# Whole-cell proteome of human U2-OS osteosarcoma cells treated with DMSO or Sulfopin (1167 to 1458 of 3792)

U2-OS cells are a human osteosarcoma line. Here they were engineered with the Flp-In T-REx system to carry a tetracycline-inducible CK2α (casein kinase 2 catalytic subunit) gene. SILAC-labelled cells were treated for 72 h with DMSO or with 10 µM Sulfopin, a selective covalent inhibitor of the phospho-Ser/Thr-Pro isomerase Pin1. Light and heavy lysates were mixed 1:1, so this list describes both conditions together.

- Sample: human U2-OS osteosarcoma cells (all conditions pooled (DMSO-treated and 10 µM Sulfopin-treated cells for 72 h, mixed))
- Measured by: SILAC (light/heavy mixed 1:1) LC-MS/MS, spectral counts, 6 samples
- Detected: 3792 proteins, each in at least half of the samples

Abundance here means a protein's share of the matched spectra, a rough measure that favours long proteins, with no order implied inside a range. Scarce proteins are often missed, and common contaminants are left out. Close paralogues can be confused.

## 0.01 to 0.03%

| symbol | accession |
| --- | --- |
| AATF | Q9NY61 |
| ABCD3 | P28288 |
| ABHD10 | Q9NUJ1 |
| ACAA1 | P09110 |
| ACAA2 | P42765 |
| ACAD9 | Q9H845 |
| ADD1/ADD2 | P35611 |
| ADNP | Q9H2P0 |
| ADSS2 | P30520 |
| ALYREF | Q86V81 |
| AP3B1 | O00203 |
| AP3D1 | O14617 |
| AQR | O60306 |
| ARF4 | P18085 |
| ARL8B | Q9NVJ2 |
| ARPC4 | P59998 |
| ASPH | Q12797 |
| ASPSCR1 | Q9BZE9 |
| ATAD3A | Q9NVI7 |
| ATP5F1D | P30049 |
| BAG2 | O95816 |
| BCAP31 | P51572 |
| BCAS2 | O75934 |
| BPNT1 | O95861 |
| BSG | P35613 |
| BZW2 | Q9Y6E2 |
| CAMK2B/CAMK2G/CAMK2A | Q13554 |
| CARHSP1 | Q9Y2V2 |
| CAV3/CAV1 | P56539 |
| CCDC6 | Q16204 |
| CDC27 | P30260 |
| CIAO1 | O76071 |
| CIAPIN1 | Q6FI81 |
| CIT | O14578 |
| CLASP1 | Q7Z460 |
| CLPX | O76031 |
| CNP | P09543 |
| COLGALT1 | Q8NBJ5 |
| COMMD9 | Q9P000 |
| COMT | P21964 |
| COPS5 | Q92905 |
| COPS6 | Q7L5N1 |
| COPS8 | Q99627 |
| COX4I1 | P13073 |
| CPSF3 | Q9UKF6 |
| CSPG4 | Q6UVK1 |
| CSTF1 | Q05048 |
| CTBP2 | P56545 |
| CTNNBL1 | Q8WYA6 |
| CUL4A | Q13619 |
| CUTA | O60888 |
| CWC27 | Q6UX04 |
| CYP51A1 | Q16850 |
| DAGLB | Q8NCG7 |
| DAZAP1 | Q96EP5 |
| DCUN1D1 | Q96GG9 |
| DDX10 | Q13206 |
| DDX20 | Q9UHI6 |
| DDX23 | Q9BUQ8 |
| DDX50 | Q9BQ39 |
| DDX54 | Q8TDD1 |
| DDX56 | Q9NY93 |
| DFFA | O00273 |
| DHCR24 | Q15392 |
| DHX16 | O60231 |
| DIABLO | Q9NR28 |
| DIS3 | Q9Y2L1 |
| DNAJB11 | Q9UBS4 |
| DNAJC10 | Q8IXB1 |
| DNAJC13 | O75165 |
| DSTN | P60981 |
| DTYMK | P23919 |
| DUSP3 | P51452 |
| DYNC1I2 | Q13409 |
| EBNA1BP2 | Q99848 |
| EEA1 | Q15075 |
| EIF2B1 | Q14232 |
| EIF2B5 | Q13144 |
| ELAC2 | Q9BQ52 |
| ELAVL4/ELAVL1 | P26378 |
| ELOC | Q15369 |
| EML4 | Q9HC35 |
| EXOSC10 | Q01780 |
| EXOSC9 | Q06265 |
| FADS2 | O95864 |
| FAF1 | Q9UNN5 |
| FDFT1 | P37268 |
| FDPS | P14324 |
| G3BP2 | Q9UN86 |
| GAA | P10253 |
| GATAD2B | Q8WXI9 |
| GFUS | Q13630 |
| GNPNAT1 | Q96EK6 |
| GNS | P15586 |
| GRWD1 | Q9BQ67 |
| GTF2I | P78347 |
| H2AZ1/H2AZ2 | P0C0S5 |
| H2BC11/H2BC17/H2BC3/… | P06899 |
| HEATR6 | Q6AI08 |
| HIBADH | P31937 |
| HIP1R | O75146 |
| HM13 | Q8TCT9 |
| HMGB2 | P26583 |
| HMMR | O75330 |
| HPRT1 | P00492 |
| IDE | P14735 |
| IDH3A | P50213 |
| IFI16/PYHIN1 | Q16666 |
| ILVBL | A1L0T0 |
| IMPA1 | P29218 |
| ISG15 | P05161 |
| ISOC1 | Q96CN7 |
| ITGA2 | P17301 |
| ITGA3 | P26006 |
| ITGAV | P06756 |
| KIF2A | O00139 |
| KIFC1 | Q9BW19 |
| KNTC1 | P50748 |
| LARP4 | Q71RC2 |
| LETM1 | O95202 |
| LMAN1 | P49257 |
| LRRC40 | Q9H9A6 |
| LRRC47 | Q8N1G4 |
| LSM14B | Q9BX40 |
| LSS | P48449 |
| LTN1 | O94822 |
| LUZP1 | Q86V48 |
| LYAR | Q9NX58 |
| M6PR | P20645 |
| MBOAT7 | Q96N66 |
| MDC1 | Q14676 |
| MLEC | Q14165 |
| MRE11 | P49959 |
| MRPS31 | Q92665 |
| MRPS34 | P82930 |
| MRPS9 | P82933 |
| MRTO4 | Q9UKD2 |
| NAA10/NAA11 | P41227 |
| NAA25 | Q14CX7 |
| NAGK | Q9UJ70 |
| NCBP1 | Q09161 |
| NDRG1 | Q92597 |
| NDRG3 | Q9UGV2 |
| NDUFS3 | O75489 |
| NELFB | Q8WX92 |
| NIFK | Q9BYG3 |
| NIT2 | Q9NQR4 |
| NKRF | O15226 |
| NMD3 | Q96D46 |
| NNT | Q13423 |
| NOSIP | Q9Y314 |
| NRBP1 | Q9UHY1 |
| NSDHL | Q15738 |
| NT5C2 | P49902 |
| NTMT1 | Q9BV86 |
| NUBP2 | Q9Y5Y2 |
| NUDT1 | P36639 |
| NUP37 | Q8NFH4 |
| NUP54 | Q7Z3B4 |
| NUP62 | P37198 |
| OSBP | P22059 |
| OSBPL9 | Q96SU4 |
| PAFAH1B1 | P43034 |
| PALM2AKAP2 | Q9Y2D5 |
| PAPSS1 | O43252 |
| PCMT1 | P22061 |
| PCYOX1 | Q9UHG3 |
| PDLIM5 | Q96HC4 |
| PDLIM7 | Q9NR12 |
| PDPR | Q8NCN5 |
| PDS5B | Q9NTI5 |
| PEPD | P12955 |
| PFDN5 | Q99471 |
| PFKL | P17858 |
| PGM2 | Q96G03 |
| PGRMC2 | O15173 |
| PHF5A | Q7RTV0 |
| PITHD1 | Q9GZP4 |
| PLRG1 | O43660 |
| PMPCB | O75439 |
| POGZ | Q7Z3K3 |
| POLR1A | O95602 |
| POLR2A | P24928 |
| PPID | Q08752 |
| PPIH | O43447 |
| PPP1R13L | Q8WUF5 |
| PPP2R5A/PPP2R5E | Q15172 |
| PPP3CA | Q08209 |
| PPP5C | P53041 |
| PRPF31 | Q8WWY3 |
| PRPF4 | O43172 |
| PRPF40A | O75400 |
| PRRC1 | Q96M27 |
| PSMB4 | P28070 |
| PSMD8 | P48556 |
| PTCD3 | Q96EY7 |
| PUM3 | Q15397 |
| PWP2 | Q15269 |
| QRICH1 | Q2TAL8 |
| RAB34 | Q9BZG1 |
| RAB6A/RAB39A | P20340 |
| RAD21 | O60216 |
| RAE1 | P78406 |
| RBBP7 | Q16576 |
| RBM19 | Q9Y4C8 |
| RBM3 | P98179 |
| RBM8A | Q9Y5S9 |
| RELA | Q04206 |
| REXO2 | Q9Y3B8 |
| RHOA | P61586 |
| RPL28 | P46779 |
| RPL31 | P62899 |
| RPS25 | P62851 |
| RPS27L | Q71UM5 |
| RPS6KA2/RPS6KA1/RPS6KA6 | Q15349 |
| RRAS2 | P62070 |
| RRS1 | Q15050 |
| SCP2 | P22307 |
| SEC16A | O15027 |
| SEC23IP | Q9Y6Y8 |
| SEPHS1 | P49903 |
| SERPINB6 | P35237 |
| SF3A2 | Q15428 |
| SFXN3 | Q9BWM7 |
| SGTA | O43765 |
| SLC25A10 | Q9UBX3 |
| SLC2A1 | P11166 |
| SLC7A5/SLC7A6/SLC7A7 | Q01650 |
| SLK | Q9H2G2 |
| SLTM | Q9NWH9 |
| SMARCA4 | P51532 |
| SMARCC2 | Q8TAQ2 |
| SMARCE1 | Q969G3 |
| SMTN | P53814 |
| SNAP23 | O00161 |
| SNRNP40 | Q96DI7 |
| SNRPD1 | P62314 |
| SNRPD2 | P62316 |
| SNU13 | P55769 |
| SRM | P19623 |
| SRP14 | P37108 |
| SRRM1 | Q8IYB3 |
| SRSF10/SRSF12 | O75494 |
| SRSF11 | Q05519 |
| SRSF9 | Q13242 |
| SSR1 | P43307 |
| SSR4 | P51571 |
| STAG2 | Q8N3U4 |
| STT3B | Q8TCJ2 |
| SUCLG2 | Q96I99 |
| SYNE1 | Q8NF91 |
| TAF15 | Q92804 |
| TAGLN | Q01995 |
| TBCE | Q15813 |
| TFG | Q92734 |
| THOC2 | Q8NI27 |
| TIAL1 | Q01085 |
| TJP1 | Q07157 |
| TMED2 | Q15363 |
| TMEM33 | P57088 |
| TMEM43 | Q9BTV4 |
| TMOD1/TMOD3 | P28289 |
| TMX1 | Q9H3N1 |
| TMX2 | Q9Y320 |
| TOMM40 | O96008 |
| TP53I3 | Q53FA7 |
| TPP2 | P29144 |
| TRMT1 | Q9NXH9 |
| TRMT112 | Q9UI30 |
| TUBA3C/TUBA3D/TUBA3E | P0DPH7 |
| TXNDC17 | Q9BRA2 |
| TXNDC9 | O14530 |
| UBE2D3/UBE2D2 | P61077 |
| UBE2L5/UBE2L3 | A0A1B0GUS4 |
| UBE2V1 | Q13404 |
| UBE2Z | Q9H832 |
| UBQLN2 | Q9UHD9 |
| UBR5 | O95071 |
| UCHL3 | P15374 |
| UNC45A | Q9H3U1 |
| USP10 | Q14694 |
| USP11 | P51784 |
| UTP6 | Q9NYH9 |
| VPS4B | O75351 |
| WDR5 | P61964 |
| WDR75 | Q8IWA0 |
| WDR77 | Q9BQA1 |
| XPNPEP1 | Q9NQW7 |
| YKT6 | O15498 |
| YLPM1 | P49750 |
| YTHDF2 | Q9Y5A9 |
| ZNF326 | Q5BKZ1 |